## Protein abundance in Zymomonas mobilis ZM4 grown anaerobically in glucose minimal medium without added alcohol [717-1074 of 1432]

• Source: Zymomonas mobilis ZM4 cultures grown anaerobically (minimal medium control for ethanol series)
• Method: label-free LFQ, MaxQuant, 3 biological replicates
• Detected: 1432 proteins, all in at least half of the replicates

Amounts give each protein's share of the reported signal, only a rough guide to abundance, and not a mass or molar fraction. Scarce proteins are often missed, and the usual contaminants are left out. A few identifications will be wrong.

rank	gene_or_accession	protein	amount (ppm)
717	ZMO0889	Aldose 1-epimerase	110
718	ZMO0311		110
719	ZMO0836		110
720	ZMO1221	Uncharacterized protein	110
721	phoD	Alkaline phosphatase PhoD	110
722	ZMO1315	Uncharacterized protein	110
723	ZMO0861		110
724	ZMO1054		110
725	ZMO0426	SufBD protein	110
726	ZMO0865	Replicative DNA helicase	110
727	ZMO0236	Iron-sulfur cluster carrier protein	110
728	ZMO0003		110
729	hslV	ATP-dependent protease subunit HslV	110
730	ZMO1956	DNA repair protein RecN	110
731	ZMO1351	Carboxymethylenebutenolidase	110
732	mnmG	tRNA uridine 5-carboxymethylaminomethyl modification enzyme MnmG	110
733	ZMO0335	ATPase MipZ	110
734	ZMO1086	Glucanase	110
735	ZMOp212		110
736	lipA	Lipoyl synthase	110
737	ZMO1283	Transcriptional regulator, LacI family	110
738	ZMO0021	4Fe-4S ferredoxin-type domain-containing protein	110
739	ruvB	Holliday junction branch migration complex subunit RuvB	110
740	ZMO0156	Uncharacterized protein	110
741	ZMO1746	Methionine synthase	110
742	ZMO0161	MotA/TolQ/ExbB proton channel	100
743	ZMO1592	Alanine racemase	100
744	gpsA	Glycerol-3-phosphate dehydrogenase [NAD(P)+]	100
745	ZMO1876	DUF2497 domain-containing protein	100
746	engB	GTP-binding protein EngB	100
747	ZMO1235	Ferric uptake regulator, Fur family	100
748	ZMO0275	ABC transporter related protein	100
749	ZMO0564	Polyprenyl synthetase	100
750	trpC	Indole-3-glycerol phosphate synthase	100
751	ZMO0061	Histidine acid phosphatase	100
752	ZMO0312	Amidohydrolase	100
753	ZMO0787	Glucose-methanol-choline oxidoreductase	100
754	ZMO1334	YceI family protein	100
755	rsmH	Ribosomal RNA small subunit methyltransferase H	100
756	ZMO1861	2-nitropropane dioxygenase NPD	100
757	ZMO0103	Beta-lactamase	100
758	ZMO1712	Peptidyl-prolyl cis-trans isomerase	100
759	ZMO1434	LPS-assembly lipoprotein	99
760	clpS	ATP-dependent Clp protease adapter protein ClpS	99
761	ZMO0298	Uncharacterized protein	99
762	ZMO1022	Cysteine desulfurase	99
763	ZMO1748	Transcriptional regulator, ArsR family	99
764	ZMO1818	4Fe-4S ferredoxin iron-sulfur binding domain protein	99
765	ZMO1320	Fmu (Sun) domain protein	98
766	ZMO1710	Signal peptidase I	98
767	shc	Squalene--hopene cyclase	98
768	mscL	Large-conductance mechanosensitive channel	98
769	ZMO0682	CRISPR-associated protein, Csy1 family	97
770	flgI	Flagellar P-ring protein	97
771	ZMOp325		97
772	ZMO0482	Fructose-1,6-bisphosphatase	96
773	ZMO1869	Ribonuclease I-like protein	96
774	ZMO0143	ABC transporter related protein	96
775	ZMO0081		96
776	ZMO0780	RND efflux system, outer membrane lipoprotein, NodT family	96
777	ZMO1698		96
778	ZMO1636	Import inner membrane translocase subunit Tim44	96
779	ZMO0107	MobA-like NTP transferase domain-containing protein	96
780	ZMO0916	Heavy metal transport/detoxification protein	96
781	ZMO1186	Lytic transglycosylase catalytic	96
782	ZMO0758	Isochorismatase hydrolase	95
783	ZMO0926	Mammalian cell entry related domain protein	95
784	ZMO0654	Chitooligosaccharide deacetylase	95
785	xseA	Exodeoxyribonuclease 7 large subunit	95
786	ZMO1485	Deoxyguanosinetriphosphate triphosphohydrolase	94
787	ZMO1081	CobQ/CobB/MinD/ParA nucleotide binding domain-containing protein	94
788	ZMO1211	Pyridine nucleotide-disulfide oxidoreductase dimerization region	94
789	uppS	Isoprenyl transferase	93
790	ZMO1874	BolA family protein	92
791	ZMO1761		91
792	ZMO1016	Mammalian cell entry related domain protein	91
793	ZMO0139	Aminoglycoside phosphotransferase	91
794	ddh	2-hydroxyacid dehydrogenase homolog	91
795	ZMO0227		91
796	ZMO0164	Cell division and transport-associated protein TolA	90
797	ZMO1671	Uncharacterized protein	90
798	ZMO0634	Flagellar M-ring protein FliF	90
799	ZMO1586	Bacterioferritin	90
800	ZMO1576	Short-chain dehydrogenase/reductase SDR	90
801	ZMO1307	Fumarate hydratase class I	90
802	ZMO1331	MscS Mechanosensitive ion channel	89
803	ZMO1528	Acriflavin resistance protein	89
804	ZMO1682	Aminotransferase	88
805	ZMO1673	Aldo/keto reductase	88
806	rnc	Ribonuclease 3	88
807	trmB	tRNA (guanine-N(7)-)-methyltransferase	87
808	ZMO0306	Glycosyl transferase group 1	87
809	ZMO1773	Aldo/keto reductase	87
810	ZMO1889	SAM-dependent methyltransferase-like protein	87
811	ZMO0162	Protein TolR	87
812	ZMO0763	Tetratricopeptide domain protein	87
813	ZMO0115	Probable branched-chain-amino-acid aminotransferase	86
814	rpoH	RNA polymerase sigma factor RpoH	86
815	ZMO0636	Flagellar assembly protein FliH	86
816	ZMO0256		86
817	ZMO0215	5-formyltetrahydrofolate cyclo-ligase	86
818	ZMO0979	TonB-dependent receptor	85
819	ZMO1127	tRNA-dihydrouridine synthase	85
820	ZMO0503	Glycosyl transferase family 2	85
821	dapE	Succinyl-diaminopimelate desuccinylase	85
822	kup	Probable potassium transport system protein Kup	85
823	ZMO1177	Regulatory protein VirG	85
824	ZMO0805	NLP/P60 protein	85
825	ZMO1056	Polynucleotide adenylyltransferase region	85
826	ZMO1305	BMFP domain-containing protein YqiC	84
827	ZMO0963	Transcriptional regulator, TetR family	84
828	rsmA	Ribosomal RNA small subunit methyltransferase A	84
829	ZMO0286	26 kDa periplasmic immunogenic protein	84
830	ZMO0970	Purine nucleoside permease	84
831	ZMO1173	Translocation and assembly module TamB C-terminal domain-containing protein	83
832	ZMO1090		83
833	ZMO1318	Thymidylate kinase	83
834	ZMO1599	Hopanoid biosynthesis associated RND transporter like protein HpnN	82
835	ZMO0864	Cytidine deaminase	82
836	ZMO1730	serine O-acetyltransferase	82
837	ZMO0411		81
838	ZMO1436	DUF3576 domain-containing protein	81
839	ZMO0224	Methionine biosynthesis protein MetW	80
840	ZMO1098	DNA 3'-5' helicase	80
841	ZMO1294	Sugar isomerase (SIS)	80
842	ZMO0603	Flagellar motor protein MotA	80
843	ZMO1918		79
844	ZMO1403	Peptidase M23	79
845	ZMO0297	CNNM transmembrane domain-containing protein	79
846	ZMO1203		78
847	ZMO0619	Flagella basal body P-ring formation protein FlgA	78
848	ZMO0114	Glutamine amidotransferase of anthranilate synthase	78
849	ZMO1057	GCN5-related N-acetyltransferase	78
850	ZMO0226	Short-chain dehydrogenase/reductase SDR	77
851	ZMO0602	OmpA/MotB domain protein	77
852	ZMO1957	Glycosyl transferase group 1	77
853	ZMO0188	TonB-dependent siderophore receptor	76
854	ZMO1702	DNA translocase FtsK	76
855	ZMO0083	Chemotaxis protein CheA	75
856	ZMO0322	Riboflavin biosynthesis protein	75
857	ZMO1319	Tetratricopeptide repeat protein	75
858	ZMO1669		75
859	ZMO0472	RpsU-divergently transcribed protein	75
860	ZMO1099	Double-strand break repair protein AddB	74
861	panC	Pantothenate synthetase	73
862	ZMO0625	Cobyrinic acid ac-diamide synthase	73
863	ZMO1404	RNA polymerase, sigma-24 subunit, ECF subfamily	72
864	ZMO1373	Uncharacterized protein	72
865	uvrB	UvrABC system protein B	72
866	ZMOp221		72
867	queF	NADPH-dependent 7-cyano-7-deazaguanine reductase	72
868	ZMO1978	ParB-like partition protein	71
869	rsmG	Ribosomal RNA small subunit methyltransferase G	71
870	ZMO1898	Sec translocon accessory complex subunit YajC	71
871	ZMO0962	N-acetylglucosamine-6-phosphate deacetylase	71
872	flgH	Flagellar L-ring protein	71
873	ZMO1040	TonB-dependent receptor	71
874	ZMO0191	DSBA oxidoreductase	71
875	ZMO1466	Alpha/beta hydrolase fold protein	70
876	ZMO1538	DNA polymerase III subunit alpha	70
877	ZMO1563	Salt-induced outer membrane protein	69
878	ZMO1183	TPR repeat-containing protein	68
879	ZMO1059	dihydroneopterin aldolase	68
880	ZMO1071	MiaB-like tRNA modifying enzyme	67
881	smpB	SsrA-binding protein	66
882	ZMO0925	Cold-shock DNA-binding domain protein	66
883	ZMO1908	SmpA/OmlA domain protein	66
884	ZMO1561	Short-chain dehydrogenase/reductase SDR	66
885	ZMO0888	Resolvase domain protein	66
886	ZMO0788	Gluconate 2-dehydrogenase (Acceptor)	65
887	ZMO1401	Exodeoxyribonuclease III Xth	65
888	ZMO0746	SH3-like domain-containing protein	64
889	tatA	Sec-independent protein translocase protein TatA	64
890	ZMOp104		63
891	ZMO1029	ABC transporter related protein	63
892	ZMO1962	histidine kinase	62
893	ZMO1105	histidine kinase	62
894	ZMO1723	Purine nucleoside phosphorylase	62
895	ZMO1364	Coproporphyrinogen-III oxidase	62
896	ZMO1919	Thiol-disulfide isomerase	61
897	ZMO0801	Secretion protein HlyD family protein	61
898	ZMO0565	ATP-dependent helicase HrpB	61
899	nrdR	Transcriptional repressor NrdR	61
900	ZMO1753	ferredoxin--NADP(+) reductase	61
901	ZMO0305	Stress responsive alpha-beta barrel domain protein	61
902	sacB	Levansucrase	61
903	ZMOp223		61
904	ZMO0778	Acriflavin resistance protein	61
905	ZMO1287	Glycosyl transferase group 1	60
906	ZMO1875	Aldolase	60
907	ZMO0419	Phospholipid/glycerol acyltransferase	59
908	ZMO1087	Lytic murein transglycosylase	59
909	ZMO0904	beta-galactosidase	59
910	ZMO1688	Folate-binding protein YgfZ	59
911	ZMO0639	Uncharacterized protein	59
912	ZMO0909	Glycosyl transferase group 1	59
913	ZMO1179	Uncharacterized RNA methyltransferase ZMO1179	59
914	ZMO1892	Lipoprotein	58
915	panB2	3-methyl-2-oxobutanoate hydroxymethyltransferase 2	58
916	ZMO1984	Aldo/keto reductase	58
917	ZMO0818	6-carboxy-5,6,7,8-tetrahydropterin synthase	57
918	ZMO1790	ABC transporter related protein	57
919	rimM	Ribosome maturation factor RimM	57
920	ZMO0597	Uncharacterized protein	57
921	psd	Phosphatidylserine decarboxylase proenzyme	57
922	ZMO1068	Preprotein translocase subunit SecD	56
923	ZMO0174	SnoaL	56
924	ZMO0644	Flagellar motor switch protein FliN	56
925	ZMO1890	Mitochondrial processing peptidase-like protein	56
926	ZMO0951	coproporphyrinogen oxidase	55
927	ZMO0830	Probable peptidoglycan glycosyltransferase FtsW	55
928	ZMO1932	Uncharacterized protein	55
929	ZMO1530	KpsF/GutQ family protein	54
930	ZMO0626	RNA polymerase, sigma 28 subunit, FliA/WhiG	54
931	ZMOp231		54
932	ZMO0030	Glyoxalase/bleomycin resistance protein/dioxygenase	54
933	rlmE	Ribosomal RNA large subunit methyltransferase E	54
934	ZMO0285	RND efflux system, outer membrane lipoprotein, NodT family	54
935	ZMO0057	Phage protein	53
936	ZMO0352	CDP-glycerol:poly(Glycerophosphate) glycerophosphotransferase	53
937	ZMO1327	Phosphocarrier, HPr family	53
938	ZMO0998		53
939	ZMO1976	Secreted protein	53
940	anmK	Anhydro-N-acetylmuramic acid kinase	53
941	ZMO1285	Glucose-methanol-choline oxidoreductase	52
942	ZMO1553		52
943	nadK	NAD kinase	52
944	ZMO1920	Sulfur globule protein	52
945	ZMO1352	Inner membrane protein YbhL	52
946	ZMO1171	beta-N-acetylhexosaminidase	51
947	ZMO0026	Sel1 domain protein repeat-containing protein	51
948	ZMO1704	Peptidase S16 lon domain protein	50
949	aroK	Shikimate kinase	50
950	ZMO0621	Negative regulator of flagellin synthesis	50
951	ZMO1814		50
952	ZMO0505	Uncharacterized RNA pseudouridine synthase ZMO0505	50
953	ZMO0683	CRISPR-associated protein, Csy2 family	50
954	ZMO0022	Cysteine-rich domain-containing protein	50
955	ZMO0508	GCN5-related N-acetyltransferase	50
956	ZMO0643	Flagellar motor switch protein FliM	50
957	ZMO0798	RND efflux system, outer membrane lipoprotein, NodT family	50
958	ZMO1602	Acyl-CoA:diacylglycerol acyltransferase	49
959	mutM	Formamidopyrimidine-DNA glycosylase	49
960	ZMO0685	CRISPR-associated protein, Csy4 family	49
961	ZMO1326	PTS system fructose subfamily IIA component	49
962	ZMO1006	dihydropteroate synthase	49
963	ZMO1967	beta-lactamase	49
964	dnaA	Chromosomal replication initiator protein DnaA	49
965	ZMO0632		49
966	ZMO0276	OstA family protein	49
967	ZMO1683	L-asparaginase, type II	49
968	ZMO1055	Diguanylate cyclase/phosphodiesterase	48
969	ZMO1887	Isochorismatase hydrolase	48
970	ZMO0445	SGNH hydrolase-type esterase domain-containing protein	48
971	ZMO1301	WavE lipopolysaccharide synthesis	48
972	mnmE	tRNA modification GTPase MnmE	48
973	ZMO1013	dTTP/UTP pyrophosphatase	48
974	ZMO0561	TonB-dependent receptor plug	48
975	ZMO0205	NAD-dependent epimerase/dehydratase	48
976	ZMO1158	Aspartate racemase	48
977	ZMO2012	Carrier domain-containing protein	48
978	ZMO0101	NAD-dependent epimerase/dehydratase	47
979	ZMO0651	Flagellar hook-associated protein 2	47
980	ZMOp123		47
981	ZMO0283	Efflux pump membrane transporter	47
982	ZMO1311		47
983	ZMO1277		47
984	ZMO1810		47
985	ZMO0430	Pyrimidine 5'-nucleotidase	47
986	ZMO0359	Penicillin-binding protein 2	46
987	ZMOp204		46
988	ZMO0589		46
989	ZMOp339		46
990	ZMO0079	Response regulator receiver protein	46
991	ZMO1005	Methyltransferase	46
992	ZMO1998		46
993	dgtP	Deoxyguanosinetriphosphate triphosphohydrolase-like protein	45
994	ZMO0497		45
995	ZMO1801	Integration host factor subunit beta	45
996	ZMO1966	DUF4062 domain-containing protein	45
997	ZMOp409		45
998	ZMO1015	ABC-type transport auxiliary lipoprotein component domain-containing protein	45
999	ZMO0160	Thioesterase superfamily protein	45
1000	ZMO1462	Thiamine pyrimidine synthase	45
1001	ZMO0013	dITP/XTP pyrophosphatase	45
1002	ZMO1813		44
1003	ZMO1325	Nucleotide-binding protein ZMO1325	44
1004	ZMO1816	Nif-specific regulatory protein	44
1005	ZMO1772	NAD(P)H quinone oxidoreductase, PIG3 family	44
1006	ZMO0122	Uncharacterized protein	44
1007	ZMO0350	ParB-like nuclease	44
1008	ZMO1992	Carboxymethylenebutenolidase	44
1009	ZMO1527	Acriflavin resistance protein	43
1010	ZMO1095	MazG family protein	43
1011	ZMO0428	FeS assembly SUF system protein	43
1012	ZMO1958	Uncharacterized protein	43
1013	ZMO1622		43
1014	metXA	Homoserine O-acetyltransferase	43
1015	ZMO2014	Uncharacterized protein	43
1016	ZMO1554	Ribosomal RNA small subunit methyltransferase E	43
1017	ZMO0678	Nitroreductase	42
1018	ZMO0309	Uncharacterized oxidoreductase YghA	42
1019	ZMO1699	Exodeoxyribonuclease III Xth	42
1020	ZMO0882	Methyl-accepting chemotaxis sensory transducer	42
1021	ZMO1581	Antibiotic biosynthesis monooxygenase	42
1022	ZMO1306	Hemolysin A	42
1023	ZMO0786	Membrane bound FAD containing D-sorbitol dehydrogenase	42
1024	ZMO1654		42
1025	ZMOp111		41
1026	pth	Peptidyl-tRNA hydrolase	41
1027	ZMO1118	Glutathione S-transferase domain protein	41
1028	ZMO0341	Short-chain dehydrogenase/reductase SDR	41
1029	ZMO1922	Capsule polysaccharide biosynthesis protein	40
1030	tyrC	Cyclohexadienyl dehydrogenase	39
1031	ZMOp328		39
1032	ZMO0173	Cell division protein ZapA	39
1033	ZMOp129		39
1034	ZMOp218		39
1035	ZMO0902	TonB-dependent receptor	38
1036	ZMO1341	Metalloprotease	38
1037	ZMO0429	Iron-sulfur cluster assembly accessory protein	38
1038	ZMO0037	PTS IIA-like nitrogen-regulatory protein PtsN	38
1039	ZMO0706		38
1040	ZMO0039		38
1041	ZMO0999	Threonylcarbamoyl-AMP synthase	37
1042	ZMO0537		37
1043	ZMO1610	Uncharacterized protein	37
1044	ZMO1017	ABC transporter related protein	37
1045	truB	tRNA pseudouridine synthase B	37
1046	ZMO0859	Cysteine desulfurase	37
1047	ZMO1149	Zinc metalloprotease	36
1048	ZMO0011	RiboL-PSP-HEPN domain-containing protein	36
1049	ZMO0961	Cytochrome c class I	36
1050	ZMO0666	DUF1318 domain-containing protein	36
1051	ZMO0642	Flagellar protein FliL	36
1052	ZMO0736	Biotin carboxyl carrier protein of acetyl-CoA carboxylase	36
1053	ZMO0920	C-type lysozyme inhibitor domain-containing protein	36
1054	ZMO0825	Peptidoglycan glycosyltransferase	35
1055	rlmH	Ribosomal RNA large subunit methyltransferase H	35
1056	ZMO1243	Uncharacterized protein ZMO1243	35
1057	ZMO1242	Uncharacterized protein ZMO1242	35
1058	grp	Glutamate uptake regulatory protein	34
1059	ybeY	Endoribonuclease YbeY	34
1060	ZMO1391	Diacylglycerol kinase catalytic region	34
1061	ZMO0243	Uncharacterized protein	34
1062	ZMO0675	Transcriptional regulator, LysR family	34
1063	ZMOp215		33
1064	tsaD	tRNA N6-adenosine threonylcarbamoyltransferase	33
1065	ZMO1041	NUDIX hydrolase	33
1066	ZMO1569	Pyruvate formate-lyase-activating enzyme	33
1067	ZMO1174	Surface antigen (D15)	33
1068	ZMO1386	5-bromo-4-chloroindolyl phosphate hydrolysis protein	32
1069	ZMO0785	Putative pre-16S rRNA nuclease	32
1070	ZMO0664	Dicarboxylate transport domain-containing protein	32
1071	ZMO1284	Gluconate 2-dehydrogenase (Acceptor)	32
1072	ZMO1473	Uncharacterized protein	32
1073	ZMOp434		32
1074	ZMO1872	DUF4230 domain-containing protein	32